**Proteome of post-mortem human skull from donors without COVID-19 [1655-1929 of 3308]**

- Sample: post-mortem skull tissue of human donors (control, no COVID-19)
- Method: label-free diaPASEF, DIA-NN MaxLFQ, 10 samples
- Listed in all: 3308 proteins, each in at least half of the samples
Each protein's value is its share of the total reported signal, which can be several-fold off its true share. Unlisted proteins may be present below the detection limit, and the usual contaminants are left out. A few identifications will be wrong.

1655. ATL2 [Q8NHH9]; 56 ppm
1656. VAMP5 [O95183]; 56 ppm, detected in 7 of 10
1657. PIGS [Q96S52]; 56 ppm, detected in 9 of 10
1658. CSNK2A1 [P68400]; 56 ppm, detected in 9 of 10
1659. DDX6 [P26196]; 56 ppm
1660. TUBB6 [Q9BUF5]; 56 ppm, detected in 9 of 10
1661. CPNE2 [Q96FN4]; 56 ppm, detected in 8 of 10
1662. MRPL47 [Q9HD33]; 56 ppm, detected in 8 of 10
1663. RAB27A [P51159]; 56 ppm, detected in 9 of 10
1664. PFAS [O15067]; 56 ppm
1665. ERAP2 [Q6P179]; 56 ppm, detected in 9 of 10
1666. GAPVD1 [Q14C86]; 56 ppm, detected in 9 of 10
1667. RPA3 [P35244]; 56 ppm, detected in 9 of 10
1668. NUP160 [Q12769]; 56 ppm
1669. VSIG4 [Q9Y279]; 56 ppm, detected in 9 of 10
1670. VTI1B [Q9UEU0]; 55 ppm, detected in 9 of 10
1671. CPM [P14384]; 55 ppm
1672. PRPSAP2 [O60256]; 55 ppm
1673. PFKP [Q01813]; 55 ppm, detected in 9 of 10
1674. MINPP1 [Q9UNW1]; 55 ppm, detected in 9 of 10
1675. GM2A [P17900]; 55 ppm
1676. TCERG1 [O14776]; 55 ppm, detected in 9 of 10
1677. TMX3 [Q96JJ7]; 55 ppm, detected in 7 of 10
1678. SNX2 [O60749]; 55 ppm, detected in 9 of 10
1679. NNT [Q13423]; 55 ppm
1680. SPCS3 [P61009]; 55 ppm, detected in 8 of 10
1681. FKBP15 [Q5T1M5]; 55 ppm, detected in 8 of 10
1682. BRI3BP [Q8WY22]; 55 ppm, detected in 6 of 10
1683. SRSF5 [Q13243]; 55 ppm
1684. HLA-C [P10321]; 55 ppm
1685. ANK2 [Q01484]; 55 ppm, detected in 8 of 10
1686. GRPEL1 [Q9HAV7]; 55 ppm, detected in 8 of 10
1687. EMC1 [Q8N766]; 55 ppm
1688. PRKCD [Q05655]; 55 ppm, detected in 9 of 10
1689. AFDN [P55196]; 55 ppm
1690. PRKAA1 [Q13131]; 55 ppm
1691. SLC25A1 [P53007]; 55 ppm
1692. NIPSNAP1 [Q9BPW8]; 55 ppm, detected in 7 of 10
1693. ALDH3B1 [P43353]; 55 ppm, detected in 8 of 10
1694. DUSP23 [Q9BVJ7]; 55 ppm
1695. RPL23A [P62750]; 54 ppm, detected in 8 of 10
1696. PALM [O75781]; 54 ppm, detected in 9 of 10
1697. SSB [P05455]; 54 ppm
1698. RAD23A/RAD23B [P54725]; 54 ppm, detected in 9 of 10
1699. HDHD3 [Q9BSH5]; 54 ppm, detected in 8 of 10
1700. LASP1 [Q14847]; 54 ppm, detected in 8 of 10
1701. SPON1 [Q9HCB6]; 54 ppm, detected in 9 of 10
1702. PFDN4 [Q9NQP4]; 54 ppm, detected in 8 of 10
1703. RHEB [Q15382]; 54 ppm, detected in 9 of 10
1704. ARPC2 [O15144]; 54 ppm, detected in 9 of 10
1705. PPP1CC/PPP1CA/PPP1CB [P36873]; 54 ppm, detected in 9 of 10
1706. RAD50 [Q92878]; 54 ppm
1707. CAND1 [Q86VP6]; 54 ppm
1708. TPD52L2 [O43399]; 54 ppm
1709. RPL17 [P18621]; 54 ppm, detected in 6 of 10
1710. ASCC3 [Q8N3C0]; 54 ppm, detected in 9 of 10
1711. NUCB2 [P80303]; 54 ppm, detected in 9 of 10
1712. HEBP1 [Q9NRV9]; 54 ppm
1713. MAN2B1 [O00754]; 54 ppm, detected in 9 of 10
1714. BCKDHA [P12694]; 54 ppm, detected in 8 of 10
1715. PITPNB [P48739]; 54 ppm
1716. PYCARD [Q9ULZ3]; 54 ppm
1717. MST1 [P26927]; 54 ppm
1718. PLRG1 [O43660]; 54 ppm
1719. ACOT9 [Q9Y305]; 54 ppm
1720. HNRNPA3 [P51991]; 54 ppm
1721. UFL1 [O94874]; 54 ppm
1722. PREX1 [Q8TCU6]; 54 ppm, detected in 9 of 10
1723. DNASE1L3 [Q13609]; 53 ppm
1724. MPP1 [Q00013]; 53 ppm
1725. COPS6 [Q7L5N1]; 53 ppm
1726. USP12/USP46 [O75317]; 53 ppm
1727. RABIF [P47224]; 53 ppm, detected in 8 of 10
1728. MSH2 [P43246]; 53 ppm, detected in 9 of 10
1729. EML3 [Q32P44]; 53 ppm
1730. USO1 [O60763]; 53 ppm
1731. AP2B1 [P63010]; 53 ppm
1732. FH [P07954]; 53 ppm, detected in 9 of 10
1733. GLS [O94925]; 53 ppm, detected in 7 of 10
1734. IFI35 [P80217]; 53 ppm, detected in 9 of 10
1735. PFKM [P08237]; 53 ppm
1736. MAT2B [Q9NZL9]; 52 ppm
1737. STMN1 [P16949]; 52 ppm
1738. RTN3 [O95197]; 52 ppm, detected in 8 of 10
1739. UQCRH [P07919]; 52 ppm, detected in 9 of 10
1740. PGAM5 [Q96HS1]; 52 ppm, detected in 8 of 10
1741. FMNL1 [O95466]; 52 ppm, detected in 8 of 10
1742. ABCD3 [P28288]; 52 ppm, detected in 8 of 10
1743. GATD3 [P0DPI2]; 52 ppm, detected in 6 of 10
1744. GAR1 [Q9NY12]; 52 ppm, detected in 9 of 10
1745. MRPL4 [Q9BYD3]; 52 ppm, detected in 9 of 10
1746. CD93 [Q9NPY3]; 52 ppm, detected in 9 of 10
1747. ARF4 [P18085]; 52 ppm, detected in 8 of 10
1748. NUP98 [P52948]; 52 ppm, detected in 8 of 10
1749. S100B [P04271]; 52 ppm
1750. USP5 [P45974]; 52 ppm, detected in 9 of 10
1751. MRC2 [Q9UBG0]; 52 ppm
1752. MED25 [Q71SY5]; 52 ppm, detected in 5 of 10
1753. EXOSC6 [Q5RKV6]; 52 ppm, detected in 8 of 10
1754. OGT [O15294]; 52 ppm, detected in 9 of 10
1755. IGBP1 [P78318]; 52 ppm, detected in 8 of 10
1756. GAA [P10253]; 52 ppm
1757. EIF4B [P23588]; 52 ppm, detected in 9 of 10
1758. PITPNA [Q00169]; 52 ppm, detected in 9 of 10
1759. P2RX4 [Q99571]; 51 ppm, detected in 7 of 10
1760. RNPS1 [Q15287]; 51 ppm, detected in 9 of 10
1761. CYGB [Q8WWM9]; 51 ppm, detected in 9 of 10
1762. SMARCA5 [O60264]; 51 ppm
1763. MCM6 [Q14566]; 51 ppm, detected in 6 of 10
1764. MGST3 [O14880]; 51 ppm
1765. DDX39B [Q13838]; 51 ppm, detected in 9 of 10
1766. ALOX5 [P09917]; 51 ppm, detected in 9 of 10
1767. IGFALS [P35858]; 51 ppm
1768. UNC13D [Q70J99]; 51 ppm, detected in 8 of 10
1769. CHIT1 [Q13231]; 51 ppm, detected in 8 of 10
1770. SURF4 [O15260]; 51 ppm, detected in 8 of 10
1771. VPS26C [O14972]; 51 ppm, detected in 9 of 10
1772. TAF9/TAF9B [Q16594]; 51 ppm, detected in 8 of 10
1773. CPQ [Q9Y646]; 51 ppm
1774. EIF2S2 [P20042]; 51 ppm, detected in 8 of 10
1775. WASHC4 [Q2M389]; 51 ppm, detected in 8 of 10
1776. ITGB1 [P05556]; 50 ppm
1777. KSR1 [Q8IVT5]; 50 ppm, detected in 9 of 10
1778. RPA2 [P15927]; 50 ppm, detected in 9 of 10
1779. ARF6 [P62330]; 50 ppm, detected in 9 of 10
1780. PEF1 [Q9UBV8]; 50 ppm, detected in 9 of 10
1781. MYG1 [Q9HB07]; 50 ppm, detected in 9 of 10
1782. PRPSAP1 [Q14558]; 50 ppm
1783. SEC61A1 [P61619]; 50 ppm, detected in 9 of 10
1784. CEMIP2 [Q9UHN6]; 50 ppm
1785. PDK1 [Q15118]; 50 ppm, detected in 8 of 10
1786. KIF2A [O00139]; 50 ppm, detected in 8 of 10
1787. CHMP4B [Q9H444]; 50 ppm, detected in 9 of 10
1788. ARHGAP18 [Q8N392]; 50 ppm, detected in 9 of 10
1789. EXOSC2 [Q13868]; 50 ppm, detected in 9 of 10
1790. GMPPB [Q9Y5P6]; 50 ppm, detected in 8 of 10
1791. MICAL1 [Q8TDZ2]; 50 ppm, detected in 8 of 10
1792. ARHGAP45 [Q92619]; 50 ppm, detected in 9 of 10
1793. GMPPA [Q96IJ6]; 50 ppm, detected in 7 of 10
1794. GPX1 [P07203]; 50 ppm
1795. RPS6 [P62753]; 50 ppm, detected in 9 of 10
1796. RPL13A [P40429]; 50 ppm, detected in 8 of 10
1797. VDAC3 [Q9Y277]; 50 ppm, detected in 6 of 10
1798. CHP1 [Q99653]; 50 ppm
1799. TJP1 [Q07157]; 50 ppm, detected in 8 of 10
1800. DOCK8 [Q8NF50]; 50 ppm, detected in 7 of 10
1801. RBBP5 [Q15291]; 50 ppm, detected in 8 of 10
1802. ERLIN2 [O94905]; 50 ppm, detected in 9 of 10
1803. RPF2 [Q9H7B2]; 50 ppm
1804. RAB18 [Q9NP72]; 50 ppm
1805. ACTN2 [P35609]; 50 ppm, detected in 6 of 10
1806. COMMD4 [Q9H0A8]; 49 ppm
1807. ITGA10 [O75578]; 49 ppm, detected in 9 of 10
1808. LSM2 [Q9Y333]; 49 ppm, detected in 8 of 10
1809. RPL7A [P62424]; 49 ppm, detected in 9 of 10
1810. EGFR [P00533]; 49 ppm
1811. NCKAP1L [P55160]; 49 ppm, detected in 9 of 10
1812. CNDP2 [Q96KP4]; 49 ppm
1813. CYC1 [P08574]; 49 ppm
1814. TOR4A [Q9NXH8]; 49 ppm, detected in 9 of 10
1815. EIF4A2 [Q14240]; 49 ppm
1816. RBM3 [P98179]; 49 ppm, detected in 9 of 10
1817. FNBP1 [Q96RU3]; 49 ppm, detected in 9 of 10
1818. SMARCD2 [Q92925]; 49 ppm, detected in 7 of 10
1819. RHOT2 [Q8IXI1]; 49 ppm, detected in 8 of 10
1820. MME [P08473]; 49 ppm
1821. HLA-DPA1 [P20036]; 49 ppm, detected in 9 of 10
1822. GNAS [Q5JWF2]; 49 ppm
1823. EXOC3 [O60645]; 49 ppm, detected in 9 of 10
1824. TXNDC12 [O95881]; 49 ppm, detected in 9 of 10
1825. LRRC47 [Q8N1G4]; 49 ppm
1826. PCCB [P05166]; 48 ppm, detected in 8 of 10
1827. PTK2 [Q05397]; 48 ppm, detected in 8 of 10
1828. COPG1 [Q9Y678]; 48 ppm
1829. COLEC12 [Q5KU26]; 48 ppm, detected in 8 of 10
1830. TNFAIP2 [Q03169]; 48 ppm
1831. DNAJB1 [P25685]; 48 ppm, detected in 9 of 10
1832. UVRAG [Q9P2Y5]; 48 ppm, detected in 8 of 10
1833. ILVBL [A1L0T0]; 48 ppm, detected in 6 of 10
1834. GSTK1 [Q9Y2Q3]; 48 ppm, detected in 8 of 10
1835. CHST14 [Q8NCH0]; 48 ppm
1836. SDHA [P31040]; 48 ppm
1837. PCK2 [Q16822]; 48 ppm
1838. RNASET2 [O00584]; 48 ppm, detected in 9 of 10
1839. SNRPB2 [P08579]; 48 ppm, detected in 9 of 10
1840. IGSF8 [Q969P0]; 48 ppm, detected in 8 of 10
1841. PODN [Q7Z5L7]; 48 ppm
1842. POLDIP2 [Q9Y2S7]; 48 ppm, detected in 7 of 10
1843. NRP2 [O60462]; 48 ppm
1844. ACADS [P16219]; 48 ppm
1845. SUMF2 [Q8NBJ7]; 48 ppm
1846. ATP5F1D [P30049]; 48 ppm, detected in 8 of 10
1847. C1QA [P02745]; 48 ppm
1848. DNAJC11 [Q9NVH1]; 48 ppm, detected in 9 of 10
1849. POSTN [Q15063]; 48 ppm
1850. TRIOBP [Q9H2D6]; 48 ppm, detected in 9 of 10
1851. RBM15 [Q96T37]; 48 ppm
1852. SLC27A1 [Q6PCB7]; 48 ppm, detected in 9 of 10
1853. HLA-DQB1 [P01920]; 48 ppm, detected in 7 of 10
1854. NAA15 [Q9BXJ9]; 48 ppm, detected in 9 of 10
1855. ILF2 [Q12905]; 47 ppm, detected in 7 of 10
1856. RAB31 [Q13636]; 47 ppm
1857. TNXB [P22105]; 47 ppm
1858. CAV1 [Q03135]; 47 ppm, detected in 8 of 10
1859. NRDC [O43847]; 47 ppm, detected in 7 of 10
1860. NECTIN2 [Q92692]; 47 ppm, detected in 9 of 10
1861. ITGA6 [P23229]; 47 ppm
1862. CNN1 [P51911]; 47 ppm, detected in 5 of 10
1863. ATL3 [Q6DD88]; 47 ppm
1864. GALNS [P34059]; 47 ppm, detected in 8 of 10
1865. RBM25 [P49756]; 47 ppm, detected in 8 of 10
1866. RASAL3 [Q86YV0]; 47 ppm, detected in 9 of 10
1867. LXN [Q9BS40]; 47 ppm
1868. RENBP [P51606]; 47 ppm
1869. WASHC5 [Q12768]; 47 ppm, detected in 8 of 10
1870. LSS [P48449]; 47 ppm, detected in 8 of 10
1871. MRPL38 [Q96DV4]; 47 ppm, detected in 9 of 10
1872. VPS35L [Q7Z3J2]; 47 ppm, detected in 9 of 10
1873. IGHV2-5 [P01817]; 47 ppm
1874. PREP [P48147]; 47 ppm
1875. RCC1 [P18754]; 47 ppm, detected in 8 of 10
1876. PAFAH1B2 [P68402]; 47 ppm, detected in 9 of 10
1877. ACAA1 [P09110]; 47 ppm
1878. HSPBP1 [Q9NZL4]; 47 ppm, detected in 8 of 10
1879. ARHGEF1 [Q92888]; 47 ppm, detected in 9 of 10
1880. VPS4B [O75351]; 47 ppm, detected in 5 of 10
1881. CTR9 [Q6PD62]; 47 ppm, detected in 7 of 10
1882. SH3KBP1 [Q96B97]; 47 ppm, detected in 8 of 10
1883. CST7 [O76096]; 47 ppm, detected in 6 of 10
1884. TIMM8A [O60220]; 46 ppm
1885. ALDOC [P09972]; 46 ppm, detected in 9 of 10
1886. ICAM1 [P05362]; 46 ppm, detected in 8 of 10
1887. PGM3 [O95394]; 46 ppm, detected in 9 of 10
1888. B2M [P61769]; 46 ppm, detected in 8 of 10
1889. SNX27 [Q96L92]; 46 ppm, detected in 9 of 10
1890. GSTM2 [P28161]; 46 ppm
1891. PBDC1 [Q9BVG4]; 46 ppm, detected in 8 of 10
1892. EIF4G1 [Q04637]; 46 ppm
1893. CYFIP2 [Q96F07]; 46 ppm, detected in 8 of 10
1894. STAT2 [P52630]; 46 ppm, detected in 7 of 10
1895. DIAPH1 [O60610]; 46 ppm, detected in 9 of 10
1896. CASP1 [P29466]; 46 ppm, detected in 9 of 10
1897. MMRN1 [Q13201]; 46 ppm, detected in 9 of 10
1898. TFAM [Q00059]; 46 ppm, detected in 8 of 10
1899. RRAGA [Q7L523]; 46 ppm, detected in 9 of 10
1900. BDH2 [Q9BUT1]; 46 ppm
1901. CDK1 [P06493]; 46 ppm, detected in 9 of 10
1902. HNRNPD [Q14103]; 46 ppm, detected in 9 of 10
1903. PRCP [P42785]; 46 ppm, detected in 6 of 10
1904. NME4 [O00746]; 46 ppm
1905. DDX5 [P17844]; 46 ppm
1906. PALS2 [Q9NZW5]; 46 ppm, detected in 9 of 10
1907. CFHR3/CFHR4 [Q02985]; 45 ppm, detected in 7 of 10
1908. ACTR2 [P61160]; 45 ppm, detected in 7 of 10
1909. SON [P18583]; 45 ppm, detected in 6 of 10
1910. ETF1 [P62495]; 45 ppm
1911. YKT6 [O15498]; 45 ppm, detected in 9 of 10
1912. ASL [P04424]; 45 ppm, detected in 8 of 10
1913. HNRNPDL [O14979]; 45 ppm, detected in 8 of 10
1914. PSMG2 [Q969U7]; 45 ppm, detected in 7 of 10
1915. APOL1 [O14791]; 45 ppm, detected in 6 of 10
1916. RRAGB/RRAGA [Q5VZM2]; 45 ppm, detected in 9 of 10
1917. GZMK [P49863]; 45 ppm
1918. PHKB [Q93100]; 45 ppm, detected in 7 of 10
1919. SNAPIN [O95295]; 45 ppm, detected in 8 of 10
1920. NANS [Q9NR45]; 45 ppm, detected in 9 of 10
1921. FRYL [O94915]; 45 ppm
1922. CLCN7 [P51798]; 45 ppm, detected in 9 of 10
1923. ARCN1 [P48444]; 45 ppm, detected in 8 of 10
1924. RFC4 [P35249]; 45 ppm, detected in 8 of 10
1925. TBC1D2B [Q9UPU7]; 45 ppm, detected in 9 of 10
1926. SNRPF [P62306]; 45 ppm, detected in 8 of 10
1927. TUBB4B [P68371]; 45 ppm, detected in 6 of 10
1928. ESYT2 [A0FGR8]; 45 ppm
1929. NDUFA2 [O43678]; 45 ppm, detected in 9 of 10